# Proteome of wild boar lung-derived WSL cells (1 to 151 of 3634)

WSL is a continuous cell line derived from wild boar lung and is used to grow African swine fever virus in culture. Uninfected control cells, grown in IMDM/Ham's F-12 medium with fetal bovine serum, were lysed whole and digested for label-free proteomics.

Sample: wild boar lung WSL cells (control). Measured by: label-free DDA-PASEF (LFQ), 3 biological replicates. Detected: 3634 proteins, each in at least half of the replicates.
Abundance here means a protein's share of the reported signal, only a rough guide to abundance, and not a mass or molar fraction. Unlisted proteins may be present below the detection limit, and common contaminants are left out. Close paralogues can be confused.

| rank | id | protein | share (%) |
| --- | --- | --- | --- |
| 1 | ENSSSCP00000028087 | ENSSSCG00000028355 actin gamma 1 - HGNC:144 | 1.9 |
| 2 | VIM | Vimentin | 1.5 |
| 3 | ENSSSCP00000027849 | ENSSSCG00000033566 descr. not available | 1.2 |
| 4 | ENSSSCP00000049299 | ENSSSCG00000034617 ribosomal protein S27a - VGNC Symbol VGNC:92438 | 1.2 |
| 5 | ENSSSCP00000059661 | ENSSSCG00000042208 H2A.X variant histone - HGNC:4739 | 1 |
| 6 | ENSSSCP00000000199 | ENSSSCG00000000190 tubulin alpha 1a - NCBI gene (formerly Entrezgene) 100135051 | 0.98 |
| 7 | ENSSSCP00000055480 | ENSSSCG00000000694 glyceraldehyde-3-phosphate dehydrogenase - VGNC Symbol VGNC:103283 | 0.88 |
| 8 | ENSSSCP00000032857 | ENSSSCG00000033655 tubulin beta 2B class IIb - NCBI gene (formerly Entrezgene) 100153507 | 0.78 |
| 9 | ENSSSCP00000055982 | ENSSSCG00000005601 heat shock protein family A (Hsp70) member 5 - VGNC Symbol VGNC:103107 | 0.73 |
| 10 | ENSSSCP00000008216 | ENSSSCG00000039962 heat shock protein family B (small) member 1 - NCBI gene (formerly Entrezgene) 493184 | 0.72 |
| 11 | ENSSSCP00000005658 | ENSSSCG00000005267 annexin A1 - VGNC Symbol VGNC:103026 | 0.72 |
| 12 | ENSSSCP00000065894 | ENSSSCG00000001137 H1.3 linker histone cluster member - HGNC:4717 | 0.72 |
| 13 | PPIA | Peptidyl-prolyl cis-trans isomerase A | 0.71 |
| 14 | ENSSSCP00000038418 | ENSSSCG00000004489 eukaryotic translation elongation factor 1 alpha 1 - NCBI gene (formerly Entrezgene) 574059 | 0.64 |
| 15 | ENSSSCP00000016063 | ENSSSCG00000015140 heat shock protein family A (Hsp70) member 8 - NCBI gene (formerly Entrezgene) 100511890 | 0.64 |
| 16 | TMSB4 | Thymosin beta-4 | 0.62 |
| 17 | ENSSSCP00000063897 | ENSSSCG00000037046 tubulin beta 4B class IVb - VGNC Symbol VGNC:94580 | 0.59 |
| 18 | ENSSSCP00000048741 | ENSSSCG00000006062 tyrosine 3-monooxygenase/tryptophan 5-monooxygenase activation protein zeta - VGNC Symbol VGNC:95047 | 0.59 |
| 19 | ENSSSCP00000047291 | ENSSSCG00000022343 enolase 1 - VGNC Symbol VGNC:87701 | 0.54 |
| 20 | ENSSSCP00000068357 | ENSSSCG00000047716 H2A clustered histone 12 - HGNC:13671 | 0.52 |
| 21 | ENSSSCP00000001854 | ENSSSCG00000001701 heat shock protein 90 alpha family class B member 1 - NCBI gene (formerly Entrezgene) 396742 | 0.5 |
| 22 | ENSSSCP00000038227 | ENSSSCG00000038989 CRK proto-onco adaptor protein - NCBI gene (formerly Entrezgene) 100192444 | 0.48 |
| 23 | ENSSSCP00000018489 | ENSSSCG00000017448 keratin 14 - HGNC:6416 | 0.45 |
| 24 | NME2 | Nucleoside diphosphate kinase B | 0.43 |
| 25 | ENSSSCP00000044246 | ENSSSCG00000006395 transgelin 2 - VGNC Symbol VGNC:98875 | 0.42 |
| 26 | TUBB | Tubulin beta chain | 0.42 |
| 27 | ENSSSCP00000067431 | ENSSSCG00000005453 thioredoxin - NCBI gene (formerly Entrezgene) 397581 | 0.41 |
| 28 | ENSSSCP00000046156 | ENSSSCG00000034058 Rho GDP dissociation inhibitor alpha - VGNC Symbol VGNC:85483 | 0.37 |
| 29 | LDHA | L-lactate dehydrogenase A chain | 0.37 |
| 30 | ENSSSCP00000046493 | ENSSSCG00000000252 keratin 8 - VGNC Symbol VGNC:89596 | 0.36 |
| 31 | LDHB | L-lactate dehydrogenase B chain | 0.36 |
| 32 | ENSSSCP00000034087 | ENSSSCG00000033854 galectin 1 - VGNC Symbol VGNC:89691 | 0.36 |
| 33 | ENSSSCP00000028443 | ENSSSCG00000004578 annexin A2 - VGNC Symbol VGNC:103027 | 0.33 |
| 34 | CFL1 | Cofilin-1 | 0.32 |
| 35 | ENSSSCP00000011058 | ENSSSCG00000010370 annexin A8 - NCBI gene (formerly Entrezgene) 100155930 | 0.31 |
| 36 | ENSSSCP00000037894 | ENSSSCG00000016078 heat shock protein family E (Hsp10) member 1 - NCBI gene (formerly Entrezgene) 397575 | 0.31 |
| 37 | ENSSSCP00000035274 | ENSSSCG00000038359 of 2 Hsap:eukaryotic translation initiation factor 5A - HGNC:3300 | 0.31 |
| 38 | ENSSSCP00000071960 | ENSSSCG00000024486 hook microtubule tethering protein 3 - VGNC Symbol VGNC:98037 | 0.29 |
| 39 | ENSSSCP00000047456 | ENSSSCG00000016077 heat shock protein family D (Hsp60) member 1 - NCBI gene (formerly Entrezgene) 492279 | 0.28 |
| 40 | MIF | Macrophage migration inhibitory factor | 0.28 |
| 41 | ENSSSCP00000030063 | ENSSSCG00000006580 S100 calcium binding protein A2 - VGNC Symbol VGNC:92541 | 0.28 |
| 42 | ENSSSCP00000045861 |  | 0.26 |
| 43 | ENSSSCP00000006990 | ENSSSCG00000006556 tropomyosin 3 - VGNC Symbol VGNC:98877 | 0.26 |
| 44 | ENSSSCP00000035742 | ENSSSCG00000000685 triosephosphate isomerase 1 - NCBI gene (formerly Entrezgene) 100157582 | 0.26 |
| 45 | ENSSSCP00000020154 | ENSSSCG00000021084 S100 calcium binding protein A6 - VGNC Symbol VGNC:92545 | 0.25 |
| 46 | ENSSSCP00000008561 | ENSSSCG00000008017 NME/NM23 nucleoside diphosphate kinase 3 - VGNC Symbol VGNC:90791 | 0.25 |
| 47 | ENSSSCP00000014919 | ENSSSCG00000014031 heteroous nuclear ribonucleoprotein A/B - NCBI gene (formerly Entrezgene) 100127170 | 0.25 |
| 48 | ENSSSCP00000072351 | ENSSSCG00000033019 descr. not available | 0.25 |
| 49 | ENSSSCP00000069482 |  | 0.25 |
| 50 | ENSSSCP00000065070 | ENSSSCG00000008638 tyrosine 3-monooxygenase/tryptophan 5-monooxygenase activation protein theta - VGNC Symbol VGNC:95046 | 0.25 |
| 51 | ENSSSCP00000066328 | ENSSSCG00000025928 of 1 Hsap:ribosomal protein L18 - HGNC:10310 | 0.24 |
| 52 | ENSSSCP00000052173 | ENSSSCG00000012842 ribosomal protein lateral stalk subunit P2 - NCBI gene (formerly Entrezgene) 100513643 | 0.24 |
| 53 | ENSSSCP00000042515 | ENSSSCG00000000849 heat shock protein 90 beta family member 1 - VGNC Symbol VGNC:103290 | 0.24 |
| 54 | ENSSSCP00000000402 | ENSSSCG00000039506 myosin light chain 6 - NCBI gene (formerly Entrezgene) 396807 | 0.24 |
| 55 | ENSSSCP00000053886 | ENSSSCG00000004570 tropomyosin 1 - VGNC Symbol VGNC:103194 | 0.24 |
| 56 | ENSSSCP00000052464 | ENSSSCG00000001930 of 1 Hsap:poly(ADP-ribose) polymerase family member 6 - HGNC:26921 | 0.24 |
| 57 | ENSSSCP00000048817 | ENSSSCG00000036350 descr. not available | 0.23 |
| 58 | ENSSSCP00000052402 | ENSSSCG00000002535 heat shock protein 90 alpha family class A member 1 - NCBI gene (formerly Entrezgene) 397028 | 0.22 |
| 59 | ENSSSCP00000005064 | ENSSSCG00000004700 protein disulfide isomerase family A member 3 - VGNC Symbol VGNC:91272 | 0.22 |
| 60 | CRYAB | Alpha-crystallin B chain | 0.22 |
| 61 | ENSSSCP00000034354 | ENSSSCG00000039468 serpin family H member 1 - VGNC Symbol VGNC:92746 | 0.22 |
| 62 | ENSSSCP00000042248 | ENSSSCG00000006496 lamin A/C - VGNC Symbol VGNC:98815 | 0.22 |
| 63 | ENSSSCP00000018556 | ENSSSCG00000017509 descr. not available | 0.22 |
| 64 | ENSSSCP00000007012 | ENSSSCG00000006578 S100 calcium binding protein A4 - VGNC Symbol VGNC:92543 | 0.22 |
| 65 | ENSSSCP00000036666 | ENSSSCG00000032556 aldolase fructose-bisphosphate A - VGNC Symbol VGNC:102549 | 0.21 |
| 66 | ENSSSCP00000033130 | ENSSSCG00000006079 reactive intermediate imine deaminase A homolog - VGNC Symbol VGNC:98847 | 0.21 |
| 67 | ENSSSCP00000000304 | ENSSSCG00000000288 heteroous nuclear ribonucleoprotein A1 - VGNC Symbol VGNC:88918 | 0.21 |
| 68 | ENSSSCP00000057144 | ENSSSCG00000035904 ribosomal protein L7a - VGNC Symbol VGNC:92429 | 0.21 |
| 69 | RPSA | Small ribosomal subunit protein uS2 | 0.21 |
| 70 | ENSSSCP00000067875 | ENSSSCG00000042630 heterogeneous nuclear ribonucleoprotein A0 - HGNC:5030 | 0.21 |
| 71 | ENSSSCP00000004246 | ENSSSCG00000003930 ribosomal protein S8 - VGNC Symbol VGNC:98607 | 0.21 |
| 72 | ENSSSCP00000042631 | ENSSSCG00000030528 listerin E3 ubiquitin protein ligase 1 - VGNC Symbol VGNC:89892 | 0.21 |
| 73 | ENSSSCP00000032967 | ENSSSCG00000003914 peroxiredoxin 1 - VGNC Symbol VGNC:98542 | 0.2 |
| 74 | ENSSSCP00000023888 | ENSSSCG00000025675 eukaryotic translation elongation factor 2 - VGNC Symbol VGNC:87556 | 0.2 |
| 75 | ENSSSCP00000044127 | ENSSSCG00000010517 phosphoglycerate mutase 1 - HGNC:8888 | 0.19 |
| 76 | ENSSSCP00000065439 | ENSSSCG00000016998 nucleophosmin 1 - HGNC:7910 | 0.19 |
| 77 | ENSSSCP00000027164 | ENSSSCG00000025751 malate dehydrogenase 1 - NCBI gene (formerly Entrezgene) 396894 | 0.19 |
| 78 | ENSSSCP00000005345 | ENSSSCG00000004970 ribosomal protein lateral stalk subunit P1 - NCBI gene (formerly Entrezgene) 100170119 | 0.19 |
| 79 | ENSSSCP00000036478 | ENSSSCG00000037245 heterogeneous nuclear ribonucleoprotein D like - HGNC:5037 | 0.19 |
| 80 | ENSSSCP00000040223 | ENSSSCG00000017957 eukaryotic translation initiation factor 4A1 - VGNC Symbol VGNC:98989 | 0.18 |
| 81 | ENSSSCP00000010570 | ENSSSCG00000009904 dynein light chain LC8-type 1 - VGNC Symbol VGNC:87500 | 0.18 |
| 82 | ENSSSCP00000056077 | ENSSSCG00000000274 poly(rC) binding protein 2 - VGNC Symbol VGNC:103309 | 0.18 |
| 83 | ENSSSCP00000026227 | ENSSSCG00000023158 ribosomal protein S27 like - HGNC:18476 | 0.18 |
| 84 | RPL23 | Large ribosomal subunit protein uL14 | 0.18 |
| 85 | ENSSSCP00000000949 | ENSSSCG00000000886 solute carrier family 25 member 3 - VGNC Symbol VGNC:93007 | 0.18 |
| 86 | ENSSSCP00000032171 | ENSSSCG00000035080 ribosomal protein L23a - VGNC Symbol VGNC:92426 | 0.18 |
| 87 | ENSSSCP00000037051 | ENSSSCG00000033672 H1.4 linker histone cluster member - HGNC:4718 | 0.17 |
| 88 | ENSSSCP00000046769 | ENSSSCG00000006899 ribosomal protein L5 - NCBI gene (formerly Entrezgene) 100135671 | 0.17 |
| 89 | ENSSSCP00000036334 | ENSSSCG00000033299 filamin A - VGNC Symbol VGNC:88155 | 0.17 |
| 90 | ENSSSCP00000054997 | ENSSSCG00000006954 eukaryotic translation elongation factor 1 delta - HGNC:3211 | 0.17 |
| 91 | ENSSSCP00000003941 | ENSSSCG00000029954 thyroid hormone receptor associated protein 3 - VGNC Symbol VGNC:93964 | 0.17 |
| 92 | ENSSSCP00000050481 | ENSSSCG00000039071 of 1 Hsap:chloride intracellular channel 1 - HGNC:2062 | 0.17 |
| 93 | ENSSSCP00000015774 | ENSSSCG00000014855 ribosomal protein S3 - NCBI gene (formerly Entrezgene) 733671 | 0.16 |
| 94 | ENSSSCP00000010408 | ENSSSCG00000009746 RAN member RAS oncogene family - HGNC:9846 | 0.16 |
| 95 | ENSSSCP00000038114 | ENSSSCG00000009249 heteroous nuclear ribonucleoprotein D - VGNC Symbol VGNC:88919 | 0.16 |
| 96 | ENSSSCP00000025941 | ENSSSCG00000021220 creatine kinase B - VGNC Symbol VGNC:86718 | 0.16 |
| 97 | ENSSSCP00000026108 | ENSSSCG00000021408 transketolase - VGNC Symbol VGNC:94008 | 0.16 |
| 98 | ENSSSCP00000070379 | ENSSSCG00000025486 malate dehydrogenase 2 - NCBI gene (formerly Entrezgene) 397039 | 0.16 |
| 99 | FABP3 | Fatty acid-binding protein, heart | 0.16 |
| 100 | ENSSSCP00000052221 | ENSSSCG00000006081 ribosomal protein L30 - VGNC Symbol VGNC:98849 | 0.16 |
| 101 | ENSSSCP00000070297 | ENSSSCG00000007806 rabaptin RAB GTPase binding effector protein 2 - VGNC Symbol VGNC:92044 | 0.16 |
| 102 | ENSSSCP00000051450 | ENSSSCG00000031381 ADP ribosylation factor 3 - NCBI gene (formerly Entrezgene) 100301570 | 0.16 |
| 103 | ENSSSCP00000041902 | ENSSSCG00000014338 heat shock protein family A (Hsp70) member 9 - VGNC Symbol VGNC:99761 | 0.16 |
| 104 | ENSSSCP00000005322 | ENSSSCG00000004945 ribosomal protein L4 - HGNC:10353 | 0.16 |
| 105 | ENSSSCP00000060692 | ENSSSCG00000011952 ribosomal protein L24 - HGNC:10325 | 0.16 |
| 106 | ENSSSCP00000031932 | ENSSSCG00000037030 ribosomal protein L15 - NCBI gene (formerly Entrezgene) 100620094 | 0.15 |
| 107 | ENSSSCP00000039090 | ENSSSCG00000039148 prolyl 4-hydroxylase subunit beta - VGNC Symbol VGNC:91135 | 0.15 |
| 108 | ENSSSCP00000009706 | ENSSSCG00000009097 annexin A5 - VGNC Symbol VGNC:85370 | 0.15 |
| 109 | ENSSSCP00000005557 | ENSSSCG00000005169 ribosomal protein S6 - VGNC Symbol VGNC:103166 | 0.15 |
| 110 | ALDH9A1 | 4-trimethylaminobutyraldehyde dehydrogenase | 0.15 |
| 111 | ENSSSCP00000039325 | ENSSSCG00000022760 heteroous nuclear ribonucleoprotein K - NCBI gene (formerly Entrezgene) 100622191 | 0.15 |
| 112 | ENSSSCP00000032057 | ENSSSCG00000034137 peptidylprolyl isomerase B - VGNC Symbol VGNC:98210 | 0.15 |
| 113 | EEF1B | Elongation factor 1-beta | 0.15 |
| 114 | ENSSSCP00000027026 | ENSSSCG00000024974 ribosomal protein L13 - NCBI gene (formerly Entrezgene) 100628232 | 0.15 |
| 115 | ENSSSCP00000069599 | ENSSSCG00000016275 nucleolin - VGNC Symbol VGNC:96433 | 0.15 |
| 116 | RPL32 | Large ribosomal subunit protein eL32 | 0.15 |
| 117 | ENSSSCP00000039377 | ENSSSCG00000033010 AHNAK nucleoprotein - VGNC Symbol VGNC:96790 | 0.15 |
| 118 | TPM4 | Tropomyosin alpha-4 chain | 0.14 |
| 119 | ENSSSCP00000035139 | ENSSSCG00000032092 DEAD-box helicase 5 - VGNC Symbol VGNC:87226 | 0.14 |
| 120 | ENSSSCP00000035493 | ENSSSCG00000010877 heterogeneous nuclear ribonucleoprotein U - HGNC:5048 | 0.14 |
| 121 | ENSSSCP00000050368 | ENSSSCG00000035987 EH domain containing 3 - VGNC Symbol VGNC:87597 | 0.14 |
| 122 | CALR | Calreticulin | 0.14 |
| 123 | ENSSSCP00000003207 | ENSSSCG00000002965 actinin alpha 4 - VGNC Symbol VGNC:85047 | 0.14 |
| 124 | ENSSSCP00000013421 | ENSSSCG00000012623 solute carrier family 25 member 5 - VGNC Symbol VGNC:93022 | 0.14 |
| 125 | ENSSSCP00000045882 | ENSSSCG00000013889 descr. not available | 0.14 |
| 126 | ENSSSCP00000014907 | ENSSSCG00000014020 calnexin - VGNC Symbol VGNC:86167 | 0.14 |
| 127 | ENSSSCP00000022410 | ENSSSCG00000027224 poly(rC) binding protein 1 - HGNC:8647 | 0.14 |
| 128 | ENSSSCP00000036736 | ENSSSCG00000001852 isocitrate dehydrogenase (NADP(+)) 2 - NCBI gene (formerly Entrezgene) 397603 | 0.14 |
| 129 | ENSSSCP00000071705 | ENSSSCG00000020830 of 1 Hsap:nascent polypeptide associated complex subunit alpha - HGNC:7629 | 0.13 |
| 130 | ENSSSCP00000048820 | ENSSSCG00000036014 ribosomal protein lateral stalk subunit P0 - NCBI gene (formerly Entrezgene) 100049695 | 0.13 |
| 131 | ENSSSCP00000058906 | ENSSSCG00000039348 H1.0 linker histone - HGNC:4714 | 0.13 |
| 132 | UCHL1 | Ubiquitin carboxyl-terminal hydrolase isozyme L1 | 0.13 |
| 133 | ENSSSCP00000008941 | ENSSSCG00000008377 chaperonin containing TCP1 subunit 4 - VGNC Symbol VGNC:86382 | 0.13 |
| 134 | SRSF2 | Serine/arginine-rich splicing factor 2 | 0.13 |
| 135 | ENSSSCP00000025811 | ENSSSCG00000006474 nestin - VGNC Symbol VGNC:90689 | 0.13 |
| 136 | ENSSSCP00000051960 | ENSSSCG00000012405 ribosomal protein S4 X-linked - NCBI gene (formerly Entrezgene) 397611 | 0.13 |
| 137 | ENSSSCP00000023127 | ENSSSCG00000022659 clathrin heavy chain - VGNC Symbol VGNC:86789 | 0.13 |
| 138 | ENSSSCP00000068188 | ENSSSCG00000000406 prostaglandin E synthase 3 - VGNC Symbol VGNC:91952 | 0.13 |
| 139 | ENSSSCP00000034006 | ENSSSCG00000036469 of 1 Hsap:H3.2 histone (putative) - HGNC:32060 | 0.13 |
| 140 | ENSSSCP00000049211 | ENSSSCG00000032003 descr. not available | 0.13 |
| 141 | ENSSSCP00000066857 | ENSSSCG00000014828 RAB6A member RAS onco family - NCBI gene (formerly Entrezgene) 100625022 | 0.13 |
| 142 | ENSSSCP00000013238 | ENSSSCG00000012440 phosphoglycerate kinase 1 - NCBI gene (formerly Entrezgene) 407608 | 0.12 |
| 143 | ENSSSCP00000061148 | ENSSSCG00000011137 GDP dissociation inhibitor 2 - VGNC Symbol VGNC:98019 | 0.12 |
| 144 | ENSSSCP00000054930 | ENSSSCG00000009327 high mobility group box 1 - NCBI gene (formerly Entrezgene) 445521 | 0.12 |
| 145 | ENSSSCP00000019583 | ENSSSCG00000008359 RAB1A member RAS onco family - NCBI gene (formerly Entrezgene) 595116 | 0.12 |
| 146 | ENSSSCP00000021647 | ENSSSCG00000029944 fatty acid synthase - VGNC Symbol VGNC:88016 | 0.12 |
| 147 | ENSSSCP00000024145 | ENSSSCG00000033697 descr. not available | 0.12 |
| 148 | ENSSSCP00000059047 | ENSSSCG00000007692 of 1 Hsap:tyrosine 3-monooxygenase/tryptophan 5-monooxygenase activation protein gamma - HGNC:12852 | 0.12 |
| 149 | ENSSSCP00000035175 | ENSSSCG00000035048 complement C1q binding protein - VGNC Symbol VGNC:98976 | 0.12 |
| 150 | RPS18 | Small ribosomal subunit protein uS13 | 0.12 |
| 151 | RPL31 | Large ribosomal subunit protein eL31 | 0.12 |

Cytoskeletal proteins lead the list, including actin, vimentin, tubulins and cofilin, alongside glycolytic enzymes such as GAPDH, enolase and lactate dehydrogenase and chaperones of the Hsp70 and Hsp90 families. Keratins 8 and 14 together with vimentin point to an epithelial-like cell line that also carries mesenchymal features, as many lung-derived lines do in culture.